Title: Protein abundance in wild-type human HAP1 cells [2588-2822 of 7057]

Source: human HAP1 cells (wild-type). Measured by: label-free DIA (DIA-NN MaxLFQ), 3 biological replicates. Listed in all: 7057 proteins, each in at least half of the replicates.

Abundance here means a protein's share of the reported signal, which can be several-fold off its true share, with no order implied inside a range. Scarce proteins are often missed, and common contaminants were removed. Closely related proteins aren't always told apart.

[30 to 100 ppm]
gene name	name
AASDHPPT	L-aminoadipate-semialdehyde dehydrogenase-phosphopantetheinyl transferase
ABCC1	Multidrug resistance-associated protein 1
ACBD3	Golgi resident protein GCP60
ACOT9	Acyl-coenzyme A thioesterase 9, mitochondrial
ADAM15	Disintegrin and metalloproteinase domain-containing protein 15
ADI1	Acireductone dioxygenase
AHCYL1/AHCYL2	S-adenosylhomocysteine hydrolase-like protein 1
AP1M1	AP-1 complex subunit mu-1
APLP2	Amyloid beta precursor like protein 2
ARG2	Arginase-2, mitochondrial
ARHGAP17	Rho GTPase-activating protein 17
ARHGEF2	Rho guanine nucleotide exchange factor 2
ARID3A	AT-rich interactive domain-containing protein 3A
ARIH1	E3 ubiquitin-protein ligase ARIH1
ASB3	Ankyrin repeat and SOCS box protein 3
ATP11C	Phospholipid-transporting ATPase IG
ATP2B4	Plasma membrane calcium-transporting ATPase 4
ATP5MJ	ATP synthase F(0) complex subunit j, mitochondrial
AURKA	Aurora kinase A
B4GAT1	Beta-1,4-glucuronyltransferase 1
BEND3	BEN domain-containing protein 3
BICD2	Protein bicaudal D homolog 2
BPNT1	3'(2'),5'-bisphosphate nucleotidase 1
BRD2	Bromodomain-containing protein 2
BRD7	Bromodomain-containing protein 7
C8orf82	UPF0598 protein C8orf82
CAMLG	Guided entry of tail-anchored proteins factor CAMLG
CAPN2	Calpain-2 catalytic subunit
CBFB	Core-binding factor subunit beta
CBX8	Chromobox protein homolog 8
CDC123	Translation initiation factor eIF2 assembly protein
CDCA5	Sororin
CDK5RAP3	CDK5 regulatory subunit-associated protein 3
CDKN2AIP	CDKN2A-interacting protein
CHD1L	Chromodomain-helicase-DNA-binding protein 1-like
CISD1	CDGSH iron-sulfur domain-containing protein 1
CLASP1	CLIP-associating protein 1
CLCN7	H(+)/Cl(-) exchange transporter 7
CLK3	Dual specificity protein kinase CLK3
CMSS1	Protein CMSS1
CPAP	Centrosomal P4.1-associated protein
CTDSPL2	CTD small phosphatase-like protein 2
CTTNBP2NL	CTTNBP2 N-terminal-like protein
CUL3	Cullin-3
CUL4A	Cullin-4A
DBNL	Drebrin-like protein
DBT	Lipoamide acyltransferase component of branched-chain alpha-keto acid dehydrogenase complex, mitochondrial
DHTKD1	2-oxoadipate dehydrogenase complex component E1
DIDO1	Death-inducer obliterator 1
DMAP1	DNA methyltransferase 1-associated protein 1
DNAJC8	DnaJ homolog subfamily C member 8
DYNC1LI2	Cytoplasmic dynein 1 light intermediate chain 2
DYNLL2	Dynein light chain 2, cytoplasmic
EFHD1	EF-hand domain-containing protein D1
EFL1	Elongation factor-like GTPase 1
EIF2D	Eukaryotic translation initiation factor 2D
ELOA	Elongin-A
ELP3	Elongator complex protein 3
EMC3	ER membrane protein complex subunit 3
ERAL1	GTPase Era, mitochondrial
ESD	S-formylglutathione hydrolase
EXOSC3	Exosome complex component RRP40
FAM98A	Protein FAM98A
FANCI	Fanconi anemia group I protein
FASTKD5	FAST kinase domain-containing protein 5, mitochondrial
FAT1	Protocadherin Fat 1
FGF2	Fibroblast growth factor 2
FLII	Protein flightless-1 homolog
FYN/YES1	Tyrosine-protein kinase Fyn
GDPD1	Lysophospholipase D GDPD1
GEMIN2	Gem-associated protein 2
GIPC1	PDZ domain-containing protein GIPC1
GIT1	ARF GTPase-activating protein GIT1
GNL3L	Guanine nucleotide-binding protein-like 3-like protein
GOSR1	Golgi SNAP receptor complex member 1
GTPBP1	GTP-binding protein 1
GTPBP10	GTP-binding protein 10
GYG1	Glycogenin-1
HACD2	Very-long-chain (3R)-3-hydroxyacyl-CoA dehydratase 2
HGH1	Protein HGH1 homolog
HSD17B8	(3R)-3-hydroxyacyl-CoA dehydrogenase
HSPA2	Heat shock-related 70 kDa protein 2
ISCU	Iron-sulfur cluster assembly enzyme ISCU
ISG20L2	Interferon-stimulated 20 kDa exonuclease-like 2
ITGA2	Integrin alpha-2
ITGA5	Integrin alpha-5
KIF1B/KIF1A	Kinesin-like protein KIF1B
KNTC1	Kinetochore-associated protein 1
KRI1	Protein KRI1 homolog
KYAT3	Kynurenine--oxoglutarate transaminase 3
LNPEP	Leucyl-cystinyl aminopeptidase
LRP4	Low-density lipoprotein receptor-related protein 4
LSM12	Protein LSM12
MAGED2	Melanoma-associated antigen D2
MAN2B1	Lysosomal alpha-mannosidase
MAP7D1	MAP7 domain-containing protein 1
MEAF6	Chromatin modification-related protein MEAF6
MECR	Enoyl-[acyl-carrier-protein] reductase, mitochondrial
METTL9	Protein-L-histidine N-pros-methyltransferase
MFSD10	Major facilitator superfamily domain-containing protein 10
MGA	MAX gene-associated protein
MIA3	Transport and Golgi organization protein 1 homolog
MPC2	Mitochondrial pyruvate carrier 2
MPRIP	Myosin phosphatase Rho-interacting protein
MPZL1	Myelin protein zero-like protein 1
MRPL14	Large ribosomal subunit protein uL14m
MRPL34	Large ribosomal subunit protein bL34m
MRPS21	Small ribosomal subunit protein bS21m
MTOR	Serine/threonine-protein kinase mTOR
MTPN	Myotrophin
NAA25	N-alpha-acetyltransferase 25, NatB auxiliary subunit
NAA40	N-alpha-acetyltransferase 40
NAP1L5	Nucleosome assembly protein 1-like 5
NAT14	Probable N-acetyltransferase 14
NCAPG2	Condensin-2 complex subunit G2
NCBP3	Nuclear cap-binding protein subunit 3
NDC1	Nucleoporin NDC1
NDEL1/NDE1	Nuclear distribution protein nudE-like 1
NDUFB5	NADH dehydrogenase [ubiquinone] 1 beta subcomplex subunit 5, mitochondrial
NECAP2	Adaptin ear-binding coat-associated protein 2
NELFCD	Negative elongation factor C/D
NEPRO	Nucleolus and neural progenitor protein
NIP7	60S ribosome subunit biogenesis protein NIP7 homolog
NLE1	Notchless protein homolog 1
NLN	Neurolysin, mitochondrial
NOL8	Nucleolar protein 8
NOM1	Nucleolar MIF4G domain-containing protein 1
NPLOC4	Nuclear protein localization protein 4 homolog
NSD3	Histone-lysine N-methyltransferase NSD3
NT5DC1	5'-nucleotidase domain-containing protein 1
NT5DC3	5'-nucleotidase domain-containing protein 3
NUDT16L1	Tudor-interacting repair regulator protein
NUDT19	Acyl-coenzyme A diphosphatase NUDT19
NUSAP1	Nucleolar and spindle-associated protein 1
OCIAD2	OCIA domain-containing protein 2
PAAF1	Proteasomal ATPase-associated factor 1
PABPC4L/PABPC4	Polyadenylate-binding protein 4-like
PACSIN2	Protein kinase C and casein kinase substrate in neurons protein 2
PAK1IP1	p21-activated protein kinase-interacting protein 1
PALM	Paralemmin-1
PALM2AKAP2	PALM2-AKAP2 fusion protein
PAM16	Mitochondrial import inner membrane translocase subunit TIM16
PARN	Poly(A)-specific ribonuclease PARN
PAXBP1	PAX3- and PAX7-binding protein 1
PCYT1A	Choline-phosphate cytidylyltransferase A
PEF1	Peflin
PGM3	Phosphoacetylglucosamine mutase
PINX1	PIN2/TERF1-interacting telomerase inhibitor 1
PIP5K1A	Phosphatidylinositol 4-phosphate 5-kinase type-1 alpha
PIP5K1C/PIP5K1A	Phosphatidylinositol 4-phosphate 5-kinase type-1 gamma
PLCB3	1-phosphatidylinositol 4,5-bisphosphate phosphodiesterase beta-3
PLGRKT	Plasminogen receptor (KT)
PLOD2	Procollagen-lysine,2-oxoglutarate 5-dioxygenase 2
PLXNB2	Plexin-B2
PML	Protein PML
PPP1R8	Nuclear inhibitor of protein phosphatase 1
PPP6C	Serine/threonine-protein phosphatase 6 catalytic subunit
PRELID1	PRELI domain-containing protein 1, mitochondrial
PRIM2	DNA primase large subunit
PRR11	Proline-rich protein 11
PRRC2B	Protein PRRC2B
PSME4	Proteasome activator complex subunit 4
PSMF1	Proteasome inhibitor PI31 subunit
PTGFRN	Prostaglandin F2 receptor negative regulator
PTPN11	Tyrosine-protein phosphatase non-receptor type 11
QPCTL	Glutaminyl-peptide cyclotransferase-like protein
RAB11FIP1	Rab11 family-interacting protein 1
RAD18	E3 ubiquitin-protein ligase RAD18
RAF1	RAF proto-oncogene serine/threonine-protein kinase
RBM5	RNA-binding protein 5
RBPJ	Recombining binding protein suppressor of hairless
RECQL	ATP-dependent DNA helicase Q1
REEP5	Receptor expression-enhancing protein 5
RMND1	Required for meiotic nuclear division protein 1 homolog
RNF2	E3 ubiquitin-protein ligase RING2
ROMO1	Reactive oxygen species modulator 1
RPL37	Large ribosomal subunit protein eL37
RSU1	Ras suppressor protein 1
RTL8B/RTL8A	Retrotransposon Gag-like protein 8B
SALL3	Sal-like protein 3
SATB2	DNA-binding protein SATB2
SCAF4	SR-related and CTD-associated factor 4
SCARB2	Lysosome membrane protein 2
SCO2	Protein SCO2 homolog, mitochondrial
SDF2	Stromal cell-derived factor 2
SEC24A	Protein transport protein Sec24A
SEC24B	Protein transport protein Sec24B
SFSWAP	Splicing factor, suppressor of white-apricot homolog
SGPL1	Sphingosine-1-phosphate lyase 1
SH3BP4	SH3 domain-binding protein 4
SHTN1	Shootin-1
SIGMAR1	Sigma non-opioid intracellular receptor 1
SLC1A4	Neutral amino acid transporter A
SLC25A12	Electrogenic aspartate/glutamate antiporter SLC25A12, mitochondrial
SLC4A7	Sodium bicarbonate cotransporter 3
SLC5A6	Sodium-dependent multivitamin transporter
SLC7A3	Cationic amino acid transporter 3
SMAD2	Mothers against decapentaplegic homolog 2
SPAST	Spastin
STARD7	StAR-related lipid transfer protein 7, mitochondrial
STEEP1	STING ER exit protein
SVIL	Supervillin
SYNJ2BP	Synaptojanin-2-binding protein
TACO1	Translational activator of cytochrome c oxidase 1
TAF6	Transcription initiation factor TFIID subunit 6
TAMM41	Phosphatidate cytidylyltransferase, mitochondrial
TCAF1	TRPM8 channel-associated factor 1
TIMM10	Mitochondrial import inner membrane translocase subunit Tim10
TMEM179B	Transmembrane protein 179B
TMEM222	Transmembrane protein 222
TMEM259	Membralin
TMEM68	DGAT1/2-independent enzyme synthesizing storage lipids
TOP3A	DNA topoisomerase 3-alpha
TOR1A	Torsin-1A
TRAPPC4	Trafficking protein particle complex subunit 4
TRMT1	tRNA (guanine(26)-N(2))-dimethyltransferase
TRUB1	Pseudouridylate synthase TRUB1
TSEN34	tRNA-splicing endonuclease subunit Sen34
TTC4	Tetratricopeptide repeat protein 4
TTF2	Transcription termination factor 2
UAP1L1	UDP-N-acetylhexosamine pyrophosphorylase-like protein 1
UBA3	NEDD8-activating enzyme E1 catalytic subunit
UBA5	Ubiquitin-like modifier-activating enzyme 5
UBAC2	Ubiquitin-associated domain-containing protein 2
UBAP2	Ubiquitin-associated protein 2
UBE4A	Ubiquitin conjugation factor E4 A
UBXN7	UBX domain-containing protein 7
UQCC3	Ubiquinol-cytochrome-c reductase complex assembly factor 3
WDR70	WD repeat-containing protein 70
XPNPEP1	Xaa-Pro aminopeptidase 1
ZMYM2	Zinc finger MYM-type protein 2
ZMYND8	MYND-type zinc finger-containing chromatin reader ZMYND8
ZNF593	Zinc finger protein 593
ZPR1	Zinc finger protein ZPR1
ZW10	Centromere/kinetochore protein zw10 homolog